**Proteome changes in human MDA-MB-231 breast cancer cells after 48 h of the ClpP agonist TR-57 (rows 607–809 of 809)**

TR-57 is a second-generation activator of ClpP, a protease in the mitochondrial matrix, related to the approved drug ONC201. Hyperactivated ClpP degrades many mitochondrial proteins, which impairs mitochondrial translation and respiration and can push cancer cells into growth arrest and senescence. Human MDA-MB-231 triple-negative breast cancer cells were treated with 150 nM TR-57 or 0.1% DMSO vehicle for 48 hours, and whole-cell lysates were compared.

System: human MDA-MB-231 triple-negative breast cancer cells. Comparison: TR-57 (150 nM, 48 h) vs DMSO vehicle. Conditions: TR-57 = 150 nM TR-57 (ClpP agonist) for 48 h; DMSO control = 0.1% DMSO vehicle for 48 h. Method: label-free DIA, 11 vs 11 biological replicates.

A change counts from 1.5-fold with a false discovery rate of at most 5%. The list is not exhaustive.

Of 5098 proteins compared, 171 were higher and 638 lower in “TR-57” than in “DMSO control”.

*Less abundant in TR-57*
* RRBP1 Ribosome-binding protein 1 — 1.9x, 11/11 agree, q=2e-07
* NIPSNAP2 Protein NipSnap homolog 2 — 1.9x, 10/10 agree, q=3e-08
* ALAD Delta-aminolevulinic acid dehydratase — 1.9x, 10/10 agree, q=3e-09
* WLS Protein wntless homolog — 1.9x, 11/11 agree, q=0.001
* OCIAD2 OCIA domain-containing protein 2 — 1.9x, 11/11 agree, q=1e-12
* UQCRH Cytochrome b-c1 complex subunit 6, mitochondrial — 1.9x, 10/10 agree, q=0.001
* AHR Aryl hydrocarbon receptor — 1.9x, 11/11 agree, q=7e-09
* CCDC127 Coiled-coil domain-containing protein 127 — 1.9x, 8/8 agree, q=0.0003
* UQCC1 Ubiquinol-cytochrome c reductase complex assembly factor 1 — 1.9x, 11/11 agree, q=2e-08
* SMOC1 SPARC-related modular calcium-binding protein 1 — 1.9x, 11/11 agree, q=3e-06
* CNN3 Calponin-3 — 1.9x, 11/11 agree, q=1e-13
* VWA8 von Willebrand factor A domain-containing protein 8 — 1.9x, 11/11 agree, q=3e-07
* LONP1 Lon protease homolog, mitochondrial — 1.8x, 11/11 agree, q=2e-15
* ITGB5 Integrin beta-5 — 1.8x, 11/11 agree, q=3e-11
* BDH1 D-beta-hydroxybutyrate dehydrogenase, mitochondrial — 1.8x, 11/11 agree, q=3e-09
* MRM3 rRNA methyltransferase 3, mitochondrial — 1.8x, 11/11 agree, q=1e-07
* ANTXR1 Anthrax toxin receptor 1 — 1.8x, 11/11 agree, q=6e-10
* CYCS Cytochrome c — 1.8x, 11/11 agree, q=8e-11
* FAM162A Protein FAM162A — 1.8x, 11/11 agree, q=3e-08
* PDF Peptide deformylase, mitochondrial — 1.8x, 10/10 agree, q=6e-06
* AFG3L2 Mitochondrial inner membrane m-AAA protease component AFG3L2 — 1.8x, 11/11 agree, q=4e-15
* H1-10 Histone H1.10 — 1.8x, 10/11 agree, q=0.002
* TRMT61B tRNA (adenine(58)-N(1))-methyltransferase, mitochondrial — 1.8x, 11/11 agree, q=0.002
* SEMA4B Semaphorin-4B — 1.8x, 9/9 agree, q=5e-05
* GM2A Ganglioside GM2 activator — 1.8x, 8/10 agree, q=0.003
* FASN Fatty acid synthase — 1.8x, 11/11 agree, q=4e-17
* PHLDB1 Pleckstrin homology-like domain family B member 1 — 1.8x, 11/11 agree, q=3e-11
* NUCKS1 Nuclear ubiquitous casein and cyclin-dependent kinase substrate 1 — 1.8x, 11/11 agree, q=5e-07
* CD276 CD276 antigen — 1.8x, 11/11 agree, q=2e-12
* FAU Ubiquitin-like FUBI-ribosomal protein eS30 fusion protein — 1.8x, 10/11 agree, q=0.0006
* PDPR Pyruvate dehydrogenase phosphatase regulatory subunit, mitochondrial — 1.8x, 8/8 agree, q=1e-08
* SERF2 Small EDRK-rich factor 2 — 1.8x, 11/11 agree, q=1e-10
* SLIT2 Slit homolog 2 protein — 1.8x, 11/11 agree, q=1e-07
* ERCC2 General transcription and DNA repair factor IIH helicase subunit XPD — 1.8x, 11/11 agree, q=2e-09
* TMT1A Thiol S-methyltransferase TMT1A — 1.8x, 10/10 agree, q=6e-05
* AKT2 RAC-beta serine/threonine-protein kinase — 1.8x, 8/8 agree, q=6e-05
* DHCR7 7-dehydrocholesterol reductase — 1.8x, 11/11 agree, q=7e-15
* CHCHD4 Mitochondrial intermembrane space import and assembly protein 40 — 1.8x, 3/3 agree, q=0.009
* OXSM 3-oxoacyl-[acyl-carrier-protein] synthase, mitochondrial — 1.8x, 5/5 agree, q=3e-05
* TBRG4 FAST kinase domain-containing protein 4 — 1.8x, 11/11 agree, q=1e-12
* SLC38A2 Sodium-coupled neutral amino acid symporter 2 — 1.8x, 11/11 agree, q=4e-07
* TNS3 Tensin-3 — 1.8x, 11/11 agree, q=8e-14
* MTFR1L Mitochondrial fission regulator 1-like — 1.8x, 10/10 agree, q=4e-05
* C1GALT1C1 C1GALT1-specific chaperone 1 — 1.8x, 8/9 agree, q=0.03
* NRM Nurim — 1.8x, 11/11 agree, q=1e-08
* PLIN4 Perilipin-4 — 1.8x, 9/9 agree, q=1e-05
* PLXNA1 Plexin-A1 — 1.8x, 11/11 agree, q=2e-15
* EFNB1 Ephrin-B1 — 1.7x, 11/11 agree, q=2e-08
* CLU Clusterin — 1.7x, 10/11 agree, q=0.0002
* CROT Peroxisomal carnitine O-octanoyltransferase — 1.7x, 11/11 agree, q=9e-09
* MVP Major vault protein — 1.7x, 11/11 agree, q=5e-17
* CHCHD6 MICOS complex subunit MIC25 — 1.7x, 11/11 agree, q=2e-09
* ACSL4 Long-chain-fatty-acid--CoA ligase 4 — 1.7x, 11/11 agree, q=4e-14
* ITGB3 Integrin beta-3 — 1.7x, 11/11 agree, q=9e-11
* LRP1 Prolow-density lipoprotein receptor-related protein 1 — 1.7x, 11/11 agree, q=2e-10
* HDAC3 Histone deacetylase 3 — 1.7x, 11/11 agree, q=2e-05
* ADD1 Alpha-adducin — 1.7x, 11/11 agree, q=9e-09
* PSRC1 Proline/serine-rich coiled-coil protein 1 — 1.7x, 11/11 agree, q=0.0007
* H1-4 Histone H1.4 — 1.7x, 10/11 agree, q=0.01
* SMPD1 Sphingomyelin phosphodiesterase — 1.7x, 11/11 agree, q=6e-05
* NUDT9 ADP-ribose pyrophosphatase, mitochondrial — 1.7x, 11/11 agree, q=2e-07
* BTBD1 BTB/POZ domain-containing protein 1 — 1.7x, 8/8 agree, q=0.003
* PHLDA3 Pleckstrin homology-like domain family A member 3 — 1.7x, 9/9 agree, q=4e-05
* FADS3 Fatty acid desaturase 3 — 1.7x, 11/11 agree, q=2e-08
* CISD2 CDGSH iron-sulfur domain-containing protein 2 — 1.7x, 11/11 agree, q=6e-10
* TMF1 TATA element modulatory factor — 1.7x, 7/7 agree, q=0.0009
* HSPB1 Heat shock protein beta-1 — 1.7x, 11/11 agree, q=5e-10
* CTSZ Cathepsin Z — 1.7x, 11/11 agree, q=6e-11
* ZDHHC20 Palmitoyltransferase ZDHHC20 — 1.7x, 11/11 agree, q=0.0004
* KDM3B Lysine-specific demethylase 3B — 1.7x, 11/11 agree, q=2e-11
* SHPRH E3 ubiquitin-protein ligase SHPRH — 1.7x, 11/11 agree, q=7e-07
* EHMT1 Histone-lysine N-methyltransferase EHMT1 — 1.7x, 11/11 agree, q=2e-09
* NUMA1 Nuclear mitotic apparatus protein 1 — 1.7x, 11/11 agree, q=3e-07
* EXOG Nuclease EXOG, mitochondrial — 1.7x, 11/11 agree, q=2e-05
* SELENOO Protein adenylyltransferase SelO, mitochondrial — 1.7x, 10/11 agree, q=0.0001
* RPL29 Large ribosomal subunit protein eL29 — 1.7x, 10/11 agree, q=0.001
* PI4KB Phosphatidylinositol 4-kinase beta — 1.7x, 9/9 agree, q=0.0002
* HTRA1 Serine protease HTRA1 — 1.7x, 10/11 agree, q=0.01
* CYC1 Cytochrome c1, heme protein, mitochondrial — 1.7x, 11/11 agree, q=4e-09
* SIRT5 NAD-dependent protein deacylase sirtuin-5, mitochondrial — 1.7x, 11/11 agree, q=3e-06
* HSPA9 Stress-70 protein, mitochondrial — 1.7x, 11/11 agree, q=2e-15
* SARAF Store-operated calcium entry-associated regulatory factor — 1.7x, 11/11 agree, q=0.001
* TCF25 Ribosome quality control complex subunit TCF25 — 1.7x, 11/11 agree, q=1e-09
* COL6A1 Collagen alpha-1(VI) chain — 1.7x, 11/11 agree, q=6e-08
* PTPRK Receptor-type tyrosine-protein phosphatase kappa — 1.7x, 11/11 agree, q=3e-10
* CCDC50 Coiled-coil domain-containing protein 50 — 1.7x, 11/11 agree, q=4e-09
* KDM4B Lysine-specific demethylase 4B — 1.7x, 11/11 agree, q=6e-09
* EBNA1BP2 Probable rRNA-processing protein EBP2 — 1.7x, 10/11 agree, q=0.003
* BOD1L1 Biorientation of chromosomes in cell division protein 1-like 1 — 1.7x, 11/11 agree, q=2e-05
* IMMT MICOS complex subunit MIC60 — 1.7x, 11/11 agree, q=8e-19
* DHCR24 Delta(24)-sterol reductase — 1.7x, 11/11 agree, q=4e-11
* PTMA Prothymosin alpha — 1.7x, 9/11 agree, q=0.03
* TMEM70 Transmembrane protein 70, mitochondrial — 1.6x, 11/11 agree, q=1e-06
* NDUFB6 NADH dehydrogenase [ubiquinone] 1 beta subcomplex subunit 6 — 1.6x, 11/11 agree, q=2e-05
* IGFBP7 Insulin-like growth factor-binding protein 7 — 1.6x, 11/11 agree, q=6e-10
* C1RL Complement C1r subcomponent-like protein — 1.6x, 10/10 agree, q=0.005
* TARS2 Threonine--tRNA ligase, mitochondrial — 1.6x, 11/11 agree, q=1e-06
* FH Fumarate hydratase, mitochondrial — 1.6x, 11/11 agree, q=4e-14
* LAMC1 Laminin subunit gamma-1 — 1.6x, 11/11 agree, q=5e-15
* ERBIN Erbin — 1.6x, 11/11 agree, q=1e-12
* FAM111A Serine protease FAM111A — 1.6x, 10/11 agree, q=0.002
* KCTD12 BTB/POZ domain-containing protein KCTD12 — 1.6x, 11/11 agree, q=3e-08
* COL18A1 Collagen alpha-1(XVIII) chain — 1.6x, 9/9 agree, q=0.0006
* DDX46 Probable ATP-dependent RNA helicase DDX46 — 1.6x, 11/11 agree, q=0.0002
* MRPS5 Small ribosomal subunit protein uS5m — 1.6x, 10/10 agree, q=7e-05
* POLD3 DNA polymerase delta subunit 3 — 1.6x, 11/11 agree, q=1e-06
* NSD2 Histone-lysine N-methyltransferase NSD2 — 1.6x, 11/11 agree, q=8e-07
* PLAT Tissue-type plasminogen activator — 1.6x, 11/11 agree, q=1e-07
* SDR39U1 Epimerase family protein SDR39U1 — 1.6x, 5/5 agree, q=0.003
* GOLPH3 Golgi phosphoprotein 3 — 1.6x, 11/11 agree, q=6e-09
* UQCC2 Ubiquinol-cytochrome c reductase complex assembly factor 2 — 1.6x, 11/11 agree, q=0.002
* RPS8 Small ribosomal subunit protein eS8 — 1.6x, 11/11 agree, q=4e-05
* ATF7IP Activating transcription factor 7-interacting protein 1 — 1.6x, 11/11 agree, q=8e-07
* MCL1 Induced myeloid leukemia cell differentiation protein Mcl-1 — 1.6x, 11/11 agree, q=0.0001
* MARCKS Myristoylated alanine-rich C-kinase substrate — 1.6x, 8/11 agree, q=0.006
* HP1BP3 Heterochromatin protein 1-binding protein 3 — 1.6x, 11/11 agree, q=0.001
* HARS2 Histidine--tRNA ligase, mitochondrial — 1.6x, 11/11 agree, q=8e-07
* THBS1 Thrombospondin-1 — 1.6x, 11/11 agree, q=1e-06
* DPH1 2-(3-amino-3-carboxypropyl)histidine synthase subunit 1 — 1.6x, 7/7 agree, q=0.002
* PTPRA Receptor-type tyrosine-protein phosphatase alpha — 1.6x, 11/11 agree, q=1e-06
* TTC38 Tetratricopeptide repeat protein 38 — 1.6x, 7/7 agree, q=0.008
* RTN4IP1 NAD(P)H oxidoreductase RTN4IP1, mitochondrial — 1.6x, 5/5 agree, q=0.0001
* BRD3 Bromodomain-containing protein 3 — 1.6x, 11/11 agree, q=1e-05
* PIAS2 E3 SUMO-protein ligase PIAS2 — 1.6x, 8/10 agree, q=0.007
* OPTN Optineurin — 1.6x, 11/11 agree, q=2e-09
* FAM20B Glycosaminoglycan xylosylkinase — 1.6x, 4/5 agree, q=0.004
* RPL36A Large ribosomal subunit protein eL42 — 1.6x, 11/11 agree, q=0.0001
* CRELD2 Protein disulfide isomerase CRELD2 — 1.6x, 11/11 agree, q=9e-08
* RPL23A Large ribosomal subunit protein uL23 — 1.6x, 11/11 agree, q=0.0007
* HCCS Holocytochrome c-type synthase — 1.6x, 11/11 agree, q=9e-05
* SLC39A10 Zinc transporter ZIP10 — 1.6x, 11/11 agree, q=2e-09
* LPCAT4 Lysophospholipid acyltransferase LPCAT4 — 1.6x, 10/10 agree, q=2e-06
* TAX1BP3 Tax1-binding protein 3 — 1.6x, 11/11 agree, q=0.0002
* PHF3 PHD finger protein 3 — 1.6x, 10/10 agree, q=0.0003
* PTPN14 Tyrosine-protein phosphatase non-receptor type 14 — 1.6x, 11/11 agree, q=4e-09
* PRIM2 DNA primase large subunit — 1.6x, 11/11 agree, q=0.002
* HDHD5 Haloacid dehalogenase-like hydrolase domain-containing 5 — 1.6x, 9/10 agree, q=0.0001
* ACAT2 Acetyl-CoA acetyltransferase, cytosolic — 1.6x, 11/11 agree, q=2e-12
* GJA1 Gap junction alpha-1 protein — 1.6x, 11/11 agree, q=7e-10
* TRAP1 Heat shock protein 75 kDa, mitochondrial — 1.6x, 11/11 agree, q=1e-16
* CD82 CD82 antigen — 1.6x, 8/9 agree, q=0.03
* RTL8C Retrotransposon Gag-like protein 8C — 1.6x, 11/11 agree, q=3e-05
* SUPV3L1 ATP-dependent RNA helicase SUPV3L1, mitochondrial — 1.6x, 11/11 agree, q=6e-08
* GOLM1 Golgi membrane protein 1 — 1.6x, 11/11 agree, q=0.001
* LYN Tyrosine-protein kinase Lyn — 1.6x, 11/11 agree, q=3e-12
* SAMD1 Sterile alpha motif domain-containing protein 1 — 1.6x, 11/11 agree, q=2e-05
* RPS24 Small ribosomal subunit protein eS24 — 1.6x, 11/11 agree, q=4e-05
* LDLR Low-density lipoprotein receptor — 1.6x, 11/11 agree, q=1e-07
* NXN Nucleoredoxin — 1.6x, 11/11 agree, q=2e-09
* LGMN Legumain — 1.6x, 11/11 agree, q=0.01
* EHBP1L1 EH domain-binding protein 1-like protein 1 — 1.6x, 11/11 agree, q=7e-08
* RBMXL1 RNA binding motif protein, X-linked-like-1 — 1.6x, 11/11 agree, q=0.001
* H2AC20/H2AC18 Histone H2A type 2-C — 1.6x, 9/11 agree, q=0.03
* CHD4 Chromodomain-helicase-DNA-binding protein 4 — 1.6x, 11/11 agree, q=6e-07
* DNAJA3 DnaJ homolog subfamily A member 3, mitochondrial — 1.6x, 11/11 agree, q=2e-10
* ANKRD27 Ankyrin repeat domain-containing protein 27 — 1.6x, 6/6 agree, q=0.001
* HSDL2 Hydroxysteroid dehydrogenase-like protein 2 — 1.6x, 11/11 agree, q=5e-13
* GSTZ1 Maleylacetoacetate isomerase — 1.6x, 8/8 agree, q=3e-06
* DPYD Dihydropyrimidine dehydrogenase [NADP(+)] — 1.6x, 4/5 agree, q=0.01
* ABHD11 sn-1-specific diacylglycerol lipase ABHD11 — 1.6x, 2/2 agree, q=0.001
* H3C1 Histone H3.1 — 1.6x, 10/11 agree, q=0.003
* OSMR Oncostatin-M-specific receptor subunit beta — 1.6x, 10/11 agree, q=0.02
* EHD2 EH domain-containing protein 2 — 1.6x, 11/11 agree, q=2e-09
* ISCU Iron-sulfur cluster assembly enzyme ISCU — 1.6x, 11/11 agree, q=2e-07
* HLA-H Putative HLA class I histocompatibility antigen, alpha chain H — 1.6x, 11/11 agree, q=0.0001
* B4GALT1 Beta-1,4-galactosyltransferase 1 — 1.6x, 11/11 agree, q=0.0001
* SUMF1 Formylglycine-generating enzyme — 1.6x, 11/11 agree, q=2e-07
* RAB18 Ras-related protein Rab-18 — 1.6x, 11/11 agree, q=1e-10
* SLC25A1 Tricarboxylate transport protein, mitochondrial — 1.6x, 11/11 agree, q=3e-13
* YAF2 YY1-associated factor 2 — 1.5x, 11/11 agree, q=2e-05
* RAB3D Ras-related protein Rab-3D — 1.5x, 11/11 agree, q=2e-11
* DDX50 ATP-dependent RNA helicase DDX50 — 1.5x, 11/11 agree, q=0.0002
* ETHE1 Persulfide dioxygenase ETHE1, mitochondrial — 1.5x, 11/11 agree, q=2e-10
* ANXA8L1 Annexin A8-like protein 1 — 1.5x, 11/11 agree, q=2e-11
* GRN Progranulin — 1.5x, 11/11 agree, q=1e-10
* PARL Presenilin-associated rhomboid-like protein, mitochondrial — 1.5x, 11/11 agree, q=4e-06
* LAMB1 Laminin subunit beta-1 — 1.5x, 11/11 agree, q=1e-10
* H1-0 Histone H1.0 — 1.5x, 10/11 agree, q=0.006
* PARP14 Protein mono-ADP-ribosyltransferase PARP14 — 1.5x, 11/11 agree, q=0.003
* PTMS Parathymosin — 1.5x, 10/11 agree, q=0.007
* RTN1 Reticulon-1 — 1.5x, 11/11 agree, q=7e-09
* SSH1 Protein phosphatase Slingshot homolog 1 — 1.5x, 11/11 agree, q=3e-05
* HTRA2 Serine protease HTRA2, mitochondrial — 1.5x, 10/11 agree, q=0.0003
* RAB27A Ras-related protein Rab-27A — 1.5x, 11/11 agree, q=3e-11
* DCXR L-xylulose reductase — 1.5x, 11/11 agree, q=2e-09
* DERPC Decreased expression in renal and prostate cancer protein — 1.5x, 11/11 agree, q=3e-07
* ITGB4 Integrin beta-4 — 1.5x, 11/11 agree, q=6e-12
* APOBEC3B DNA dC->dU-editing enzyme APOBEC-3B — 1.5x, 11/11 agree, q=4e-06
* SYNPO Synaptopodin — 1.5x, 11/11 agree, q=9e-10
* STARD13 StAR-related lipid transfer protein 13 — 1.5x, 10/11 agree, q=0.0003
* PREX1 Phosphatidylinositol 3,4,5-trisphosphate-dependent Rac exchanger 1 protein — 1.5x, 11/11 agree, q=0.0005
* AAMP Angio-associated migratory cell protein — 1.5x, 11/11 agree, q=6e-07
* CAVIN2 Caveolae-associated protein 2 — 1.5x, 11/11 agree, q=6e-09
* NACC1 Nucleus accumbens-associated protein 1 — 1.5x, 11/11 agree, q=2e-06
* SUN2 SUN domain-containing protein 2 — 1.5x, 11/11 agree, q=6e-12
* CCM2 Cerebral cavernous malformations 2 protein — 1.5x, 11/11 agree, q=0.0004
* EIF4A2 Eukaryotic initiation factor 4A-II — 1.5x, 11/11 agree, q=1e-05
* MMP2 72 kDa type IV collagenase — 1.5x, 11/11 agree, q=2e-05
* MACROH2A1 Core histone macro-H2A.1 — 1.5x, 11/11 agree, q=2e-05
* CIAPIN1 Anamorsin — 1.5x, 11/11 agree, q=7e-10
* GSN Gelsolin — 1.5x, 11/11 agree, q=1e-10
* PGAM5 Serine/threonine-protein phosphatase PGAM5, mitochondrial — 1.5x, 11/11 agree, q=4e-09
* NCOR1 Nuclear receptor corepressor 1 — 1.5x, 11/11 agree, q=9e-06